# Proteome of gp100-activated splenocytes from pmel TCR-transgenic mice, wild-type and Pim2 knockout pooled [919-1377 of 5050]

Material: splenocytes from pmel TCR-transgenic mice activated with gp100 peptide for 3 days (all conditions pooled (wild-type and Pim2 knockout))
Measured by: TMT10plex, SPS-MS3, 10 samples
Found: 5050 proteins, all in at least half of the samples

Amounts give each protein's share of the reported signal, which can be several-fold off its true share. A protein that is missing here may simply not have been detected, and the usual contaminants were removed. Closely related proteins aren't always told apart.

919. Elmo1: 0.015%
920. Sec31a: 0.015%
921. Tut4: 0.015%
922. Gm2a: 0.015%
923. Larp1: 0.015%
924. Vav1: 0.015%
925. Irgm1: 0.015%
926. Smarcc2: 0.015%
927. Cox5a: 0.015%
928. Cnp: 0.015%
929. Nup214: 0.015%
930. Riox2: 0.015%
931. Rpl28: 0.015%
932. Htatsf1: 0.015%
933. Rmdn3: 0.015%
934. Rfc5: 0.015%
935. Pkn1: 0.015%
936. Atp6v1e1/Atp6v1e2: 0.015%
937. Iars2: 0.015%
938. Pmpca: 0.015%
939. Son: 0.015%
940. Sema4d: 0.015%
941. Epb41l2: 0.015%
942. Hadh: 0.015%
943. Npc2: 0.015%
944. Arpp19: 0.015%
945. Rbm8a: 0.015%
946. Sart1: 0.015%
947. Adk: 0.015%
948. Vbp1: 0.015%
949. Rpa3: 0.015%
950. Lrrc40: 0.015%
951. Psip1: 0.015%
952. Sp100: 0.015%
953. Nmt1: 0.015%
954. Ddx49: 0.015%
955. Rpl22: 0.015%
956. Rab2a: 0.015%
957. Nop56: 0.015%
958. Ndufa10: 0.015%
959. Ppp6r3: 0.014%
960. Hat1: 0.014%
961. Ncbp1: 0.014%
962. Ablim1: 0.014%
963. Rad50: 0.014%
964. Npepps: 0.014%
965. Tap1: 0.014%
966. Srsf5: 0.014%
967. Stoml2: 0.014%
968. Rock1: 0.014%
969. Prpf31: 0.014%
970. Cops4: 0.014%
971. Cpsf6: 0.014%
972. Rad21: 0.014%
973. Ap1g1: 0.014%
974. Fyb1: 0.014%
975. Nup107: 0.014%
976. P4ha1: 0.014%
977. Sugt1: 0.014%
978. Bdh1: 0.014%
979. Rpa2: 0.014%
980. U2surp: 0.014%
981. Prkca: 0.014%
982. Git2: 0.014%
983. Ndufs1: 0.014%
984. Cpsf1: 0.014%
985. Tmod3: 0.014%
986. Lck: 0.014%
987. Acadvl: 0.014%
988. Abcf1: 0.014%
989. Dync1i2: 0.014%
990. Arglu1: 0.014%
991. S100a10: 0.014%
992. Luc7l3: 0.014%
993. B4galnt1: 0.014%
994. Acadm: 0.014%
995. Atp5me: 0.014%
996. Cat: 0.014%
997. Dkc1: 0.014%
998. Polr2e: 0.014%
999. Utp15: 0.014%
1000. Zc3h18: 0.014%
1001. Limd2: 0.014%
1002. Dynll2: 0.014%
1003. Actr1b: 0.014%
1004. Fmr1: 0.014%
1005. Bub3: 0.014%
1006. Xpnpep1: 0.013%
1007. Sf3b5: 0.013%
1008. Anxa4: 0.013%
1009. Kif15: 0.013%
1010. Add3: 0.013%
1011. Pdlim1: 0.013%
1012. Clybl: 0.013%
1013. Phpt1: 0.013%
1014. Sf3b4: 0.013%
1015. Sod2: 0.013%
1016. Emg1: 0.013%
1017. Ppp6c: 0.013%
1018. Pabpn1: 0.013%
1019. Chchd3: 0.013%
1020. Hspa14: 0.013%
1021. Zyx: 0.013%
1022. Erp29: 0.013%
1023. Fkbp8: 0.013%
1024. Hnrnpll: 0.013%
1025. Ube2k: 0.013%
1026. Pstpip1: 0.013%
1027. Mtap: 0.013%
1028. Dctn1: 0.013%
1029. Aco1: 0.013%
1030. Brd4: 0.013%
1031. Aip: 0.013%
1032. Cdv3: 0.013%
1033. Get3: 0.013%
1034. Sh3bgrl3: 0.013%
1035. Wdr3: 0.013%
1036. Nucb1: 0.013%
1037. Pnkp: 0.013%
1038. Cpne3: 0.013%
1039. Mical1: 0.013%
1040. Gar1: 0.013%
1041. Vps29: 0.013%
1042. Arih1: 0.013%
1043. Uso1: 0.013%
1044. Ilf3: 0.013%
1045. Pdha1: 0.013%
1046. Cdc40: 0.013%
1047. Edc4: 0.013%
1048. Kdm1a: 0.013%
1049. Mri1: 0.013%
1050. Fnbp1: 0.013%
1051. Usp15: 0.013%
1052. Exosc2: 0.013%
1053. Ada: 0.013%
1054. Bax: 0.013%
1055. Gpx4: 0.013%
1056. Ktn1: 0.012%
1057. Slc16a3: 0.012%
1058. Gfm1: 0.012%
1059. Efl1: 0.012%
1060. Igf2r: 0.012%
1061. Rab14: 0.012%
1062. Pcmt1: 0.012%
1063. Cops5: 0.012%
1064. Gtf2f2: 0.012%
1065. Nup160: 0.012%
1066. Hsd17b10: 0.012%
1067. Mcmbp: 0.012%
1068. Tbl1x: 0.012%
1069. Jpt1: 0.012%
1070. Cyb5a: 0.012%
1071. Rab10: 0.012%
1072. Ccar2: 0.012%
1073. Xrcc6: 0.012%
1074. Parp9: 0.012%
1075. Apobec3: 0.012%
1076. Txnrd1: 0.012%
1077. Spr: 0.012%
1078. Snx6: 0.012%
1079. Pbdc1: 0.012%
1080. Rps26: 0.012%
1081. FAM120A: 0.012%
1082. Rab8a: 0.012%
1083. Cops2: 0.012%
1084. Mthfd2: 0.012%
1085. Klc1: 0.012%
1086. Rnf20: 0.012%
1087. Hsd17b4: 0.012%
1088. Gpd1l: 0.012%
1089. Rnps1: 0.012%
1090. Sbds: 0.012%
1091. Tsn: 0.012%
1092. Psme3ip1: 0.012%
1093. Gtf2f1: 0.012%
1094. Xab2: 0.012%
1095. Ikzf1: 0.012%
1096. Bzw2: 0.012%
1097. Nfkb2: 0.012%
1098. Sfn: 0.012%
1099. Eif3g: 0.012%
1100. Ddx42: 0.012%
1101. Acaca: 0.012%
1102. Psmb6: 0.012%
1103. Ybx3: 0.012%
1104. Gimap8: 0.012%
1105. Decr1: 0.012%
1106. B2m: 0.011%
1107. Gpx1: 0.011%
1108. Cert1: 0.011%
1109. Supt6h: 0.011%
1110. Atp6v1b2: 0.011%
1111. Ilkap: 0.011%
1112. Clip1: 0.011%
1113. Phax: 0.011%
1114. Ufc1: 0.011%
1115. Farsa: 0.011%
1116. Ubqln1: 0.011%
1117. Nup133: 0.011%
1118. Aacs: 0.011%
1119. Hpf1: 0.011%
1120. Gfpt1: 0.011%
1121. Ndrg1: 0.011%
1122. Bin1: 0.011%
1123. Gtpbp1: 0.011%
1124. Purb: 0.011%
1125. Cox5b: 0.011%
1126. Bod1l: 0.011%
1127. Usp47: 0.011%
1128. Ptms: 0.011%
1129. Pola1: 0.011%
1130. Lrrc47: 0.011%
1131. Sms: 0.011%
1132. Oxsr1: 0.011%
1133. Ogfr: 0.011%
1134. Timm13: 0.011%
1135. Prps1: 0.011%
1136. Runx3: 0.011%
1137. Skic8: 0.011%
1138. Srrm1: 0.011%
1139. Ahcyl1: 0.011%
1140. Wdr26: 0.011%
1141. Srsf7: 0.011%
1142. Cd5: 0.011%
1143. Ptpn1: 0.011%
1144. Sipa1: 0.011%
1145. Cstb: 0.011%
1146. Smap: 0.011%
1147. Wdr12: 0.011%
1148. Lsm2: 0.011%
1149. Glo1: 0.011%
1150. Npm3: 0.011%
1151. Rbm26: 0.011%
1152. Mat2a: 0.011%
1153. Pgrmc1: 0.011%
1154. Prim1: 0.011%
1155. Flii: 0.011%
1156. Eno3: 0.011%
1157. Frg1: 0.011%
1158. Wdr43: 0.011%
1159. Acads: 0.011%
1160. Nckap1l: 0.011%
1161. Ptbp3: 0.011%
1162. Pck2: 0.011%
1163. Mad2l1: 0.011%
1164. Drg1: 0.011%
1165. Eloc: 0.011%
1166. Srpk1: 0.011%
1167. Kpna2: 0.011%
1168. Tomm20: 0.011%
1169. Gimap9: 0.011%
1170. Bag6: 0.011%
1171. Letm1: 0.011%
1172. Cdk1: 0.011%
1173. Crkl: 0.011%
1174. Ppme1: 0.011%
1175. Cul2: 0.011%
1176. Lypla1: 0.011%
1177. Dnajb1: 0.01%
1178. Parvg: 0.01%
1179. Gapvd1: 0.01%
1180. Dnajb11: 0.01%
1181. Eif1/Eif1b: 0.01%
1182. Smarce1: 0.01%
1183. Ythdf2: 0.01%
1184. Stk10: 0.01%
1185. Hexa: 0.01%
1186. Hint1: 0.01%
1187. Rasa3: 0.01%
1188. Acad9: 0.01%
1189. Itsn2: 0.01%
1190. Ncbp2: 0.01%
1191. Aifm1: 0.01%
1192. Mrto4: 0.01%
1193. Arhgef2: 0.01%
1194. Exosc7: 0.01%
1195. Slc25a11: 0.01%
1196. Wdhd1: 0.01%
1197. Drg2: 0.01%
1198. Sacm1l: 0.01%
1199. Nup37: 0.01%
1200. Cars1: 0.01%
1201. Ankfy1: 0.01%
1202. Eci1: 0.01%
1203. Ppp1r12a: 0.01%
1204. Pura: 0.01%
1205. Vapa: 0.01%
1206. Utp11: 0.01%
1207. Zc3h4: 0.01%
1208. Oard1: 0.01%
1209. Crlf3: 0.01%
1210. Psmb4: 0.01%
1211. Gnl3: 0.01%
1212. Rprd1b: 0.01%
1213. Uba6: 0.01%
1214. Gstt2: 0.0099%
1215. Ly9: 0.0099%
1216. Sh3bgrl: 0.0099%
1217. Sgta: 0.0099%
1218. Por: 0.0099%
1219. Pacsin2: 0.0099%
1220. Cstf2: 0.0099%
1221. Wbp11: 0.0099%
1222. Dnajc3: 0.0099%
1223. Ppig: 0.0099%
1224. Unc119b: 0.0099%
1225. Nip7: 0.0099%
1226. Lss: 0.0098%
1227. Eea1: 0.0098%
1228. Kif21b: 0.0098%
1229. Elp1: 0.0098%
1230. Capns1: 0.0098%
1231. Rragc/Rragd: 0.0098%
1232. Nubp1: 0.0098%
1233. Hexb: 0.0098%
1234. Actl6a: 0.0097%
1235. Idh3g: 0.0097%
1236. Ctbp1: 0.0097%
1237. Cul3: 0.0097%
1238. Cops3: 0.0097%
1239. Glyr1: 0.0097%
1240. Helb: 0.0097%
1241. Anp32e: 0.0097%
1242. Cpsf2: 0.0097%
1243. Wdr75: 0.0097%
1244. Serpinb6: 0.0097%
1245. Cast: 0.0097%
1246. Wnk1: 0.0097%
1247. Gmppa: 0.0097%
1248. Nup50: 0.0096%
1249. Btf3: 0.0096%
1250. Hypk: 0.0096%
1251. Ldhb: 0.0096%
1252. Mtx2: 0.0096%
1253. Ptpn11: 0.0096%
1254. Ccdc88b: 0.0096%
1255. Lag3: 0.0096%
1256. Pik3cd: 0.0096%
1257. Metap1: 0.0096%
1258. Dlat: 0.0096%
1259. Asns: 0.0096%
1260. Cyc1: 0.0096%
1261. Mtx1: 0.0096%
1262. Was: 0.0096%
1263. Pitpnb: 0.0095%
1264. Dnpep: 0.0095%
1265. Ubr5: 0.0095%
1266. Ppt1: 0.0095%
1267. Csnk2a1: 0.0094%
1268. Afg3l2: 0.0094%
1269. Nxf1: 0.0094%
1270. Rpl34: 0.0094%
1271. Rps15: 0.0094%
1272. Sec23ip: 0.0094%
1273. Rab5c: 0.0093%
1274. Ap1b1: 0.0093%
1275. Prpsap2: 0.0093%
1276. Acsl4: 0.0093%
1277. Nat10: 0.0093%
1278. Adgre5: 0.0093%
1279. Rfc3: 0.0093%
1280. Xpo7: 0.0092%
1281. Parn: 0.0092%
1282. Ppp2r5c: 0.0092%
1283. Cox6c: 0.0092%
1284. Rcc1: 0.0092%
1285. Smarca4: 0.0092%
1286. Sf3b6: 0.0092%
1287. Hnrnph2: 0.0092%
1288. Rrbp1: 0.0092%
1289. Nudt5: 0.0092%
1290. Csnk2b: 0.0091%
1291. Emb: 0.0091%
1292. Srp9: 0.0091%
1293. Lrba: 0.0091%
1294. Coro1b: 0.0091%
1295. Dnmt3a: 0.0091%
1296. Rrp1b: 0.0091%
1297. Cd8b: 0.0091%
1298. Slfn1: 0.009%
1299. Kif4: 0.009%
1300. Dock10: 0.009%
1301. Chordc1: 0.009%
1302. Ndufv2: 0.009%
1303. Far1: 0.009%
1304. Pes1: 0.009%
1305. Cblb: 0.009%
1306. Camk4: 0.0089%
1307. Nudcd1: 0.0089%
1308. Nvl: 0.0089%
1309. Hmgcs1: 0.0089%
1310. Slk: 0.0089%
1311. Wipf1: 0.0089%
1312. Ykt6: 0.0089%
1313. Cox7a2: 0.0089%
1314. Tmx1: 0.0089%
1315. Rabgap1l: 0.0089%
1316. Ccdc12: 0.0089%
1317. Sephs1: 0.0089%
1318. Lypla2: 0.0089%
1319. Rab21: 0.0088%
1320. Atad1: 0.0088%
1321. Cox4i1: 0.0088%
1322. Nol11: 0.0088%
1323. Bola2: 0.0088%
1324. Cope: 0.0088%
1325. Ago2: 0.0088%
1326. Txndc12: 0.0088%
1327. Sec61a1: 0.0088%
1328. Gnas: 0.0088%
1329. Polr2g: 0.0088%
1330. Pus7: 0.0088%
1331. Ap2a2: 0.0087%
1332. Ivd: 0.0087%
1333. Scfd1: 0.0086%
1334. Ptpn2: 0.0086%
1335. Zc3hav1: 0.0086%
1336. Nmi: 0.0086%
1337. Sfxn1: 0.0086%
1338. Ipo9: 0.0086%
1339. Bysl: 0.0086%
1340. Srp68: 0.0085%
1341. Ubtf: 0.0085%
1342. Lrpap1: 0.0085%
1343. Ap1m1: 0.0085%
1344. Cops6: 0.0084%
1345. Apeh: 0.0084%
1346. Pdcd4: 0.0084%
1347. Nudt9: 0.0084%
1348. Rps6: 0.0084%
1349. Eef1e1: 0.0084%
1350. Zranb2: 0.0084%
1351. Mtdh: 0.0084%
1352. Ciapin1: 0.0084%
1353. Otulin: 0.0083%
1354. Ube2v2: 0.0083%
1355. Sting1: 0.0083%
1356. Tomm5: 0.0083%
1357. Eed: 0.0083%
1358. Tbcd: 0.0083%
1359. Slc16a1: 0.0083%
1360. Ccnk: 0.0083%
1361. Opa1: 0.0083%
1362. Add1: 0.0083%
1363. Ube2m: 0.0082%
1364. Hdac7: 0.0082%
1365. Tsnax: 0.0082%
1366. Timm50: 0.0082%
1367. Rpl7: 0.0082%
1368. Top2b: 0.0082%
1369. Wasf2: 0.0082%
1370. Cd247: 0.0082%
1371. Eps15: 0.0081%
1372. Rcsd1: 0.0081%
1373. Spn: 0.0081%
1374. Naa50: 0.0081%
1375. Wdr18: 0.0081%
1376. Pold2: 0.0081%
1377. Nup85: 0.0081%